== CYB5R3 – NADH-cytochrome b5 reductase 3 in Bos taurus ==

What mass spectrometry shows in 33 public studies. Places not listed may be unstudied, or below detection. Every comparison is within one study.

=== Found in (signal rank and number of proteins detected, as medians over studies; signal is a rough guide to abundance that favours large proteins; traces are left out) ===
* liver — no. 55 of 720 (1 study)
* testis — no. 160 of 4400 (1 study)
* anterior pituitary — no. 160 of 3800 (1 study)
* kidney — no. 220 of 5200 (1 study)
* myoblasts — no. 210 of 4800 (1 study)
* granulosa cells — no. 210 of 4100 (1 study)
* corpus luteum — no. 140 of 1700 (1 study)
* submandibular gland — no. 200 of 3100 (1 study)
* milk somatic cells — no. 170 of 1500 (1 study)
* arcuate nucleus — no. 300 of 4300 (1 study)
* embryo — no. 220 of 1700 (1 study)
* endometrial epithelial cells — no. 230 of 1700 (1 study)
* 4-6 cell embryo — no. 230 of 1600 (1 study)
* peripheral blood lymphocytes — no. 270 of 1900 (1 study)
* sour cream (microbial community with Bos taurus) — no. 130 of 400 (1 study)
* 8-12 cell embryo — no. 260 of 1600 (1 study)
* cumulus cells — no. 310 of 2100 (1 study)
* rumen epithelium — no. 490 of 3000 (1 study)
* skeletal muscle — no. 280 of 940 (1 study)
* blastocyst — no. 430 of 2200 (2 studies, 340 to 520)
* kefir (microbial community with Bos taurus) — no. 190 of 390 (1 study)
* milk — no. 230 of 400 (3 studies, 110 to 290)
* rumen wall — no. 300 of 560 (1 study)
* cerebral cortex — no. 450 of 1200 (1 study)
* milk (Bos mutus with Bos taurus) — no. 280 of 410 (1 study)
* longissimus thoracis muscle — no. 360 of 600 (1 study)
* oocytes — no. 440 of 840 (1 study)
* MDBK cells (Bos taurus with Caprine alphaherpesvirus 1) — no. 1100 of 3100 (1 study)
* Brie cheese (microbial community with Bos taurus) — no. 760 of 1400 (1 study)
* MDBK cells — no. 1200 of 3100 (1 study)
* sperm — no. 1000 of 2100 (2 studies, 930 to 1200)

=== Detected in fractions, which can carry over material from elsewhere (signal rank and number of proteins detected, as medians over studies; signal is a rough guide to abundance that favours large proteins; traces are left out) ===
* liver, membranes — no. 46 of 1000 (1 study)
* lens cortex, insoluble fraction — no. 96 of 1200 (1 study)
* heart, mitochondria — no. 180 of 3500 (1 study)
* milk, extracellular vesicles — no. 69 of 500 (2 studies, 37 to 100)
* infant formula, extracellular vesicles — no. 97 of 480 (1 study)
* rod outer segments, membranes — no. 390 of 2900 (1 study)

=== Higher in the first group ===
* corpus luteum of German Fleckvieh dairy cows; pregnancy month >7 vs month 1-2: 1.7× (n=8)
* primary bovine myoblast lines derived from skeletal muscle and expanded in culture; conventional differentiation medium vs undifferentiated myoblasts in myoblast medium: 2.6× (n=2)

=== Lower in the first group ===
* pools of 4 in vivo-developed embryos from Holstein donor cows; blastocyst vs 8-12 cell stage: 3.5× (n=4)

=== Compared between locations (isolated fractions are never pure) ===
* insoluble fraction of lens cortex fiber cells from bovine lenses; outer cortex region 1 vs outer cortex region 2: 1.5× lower (n=4)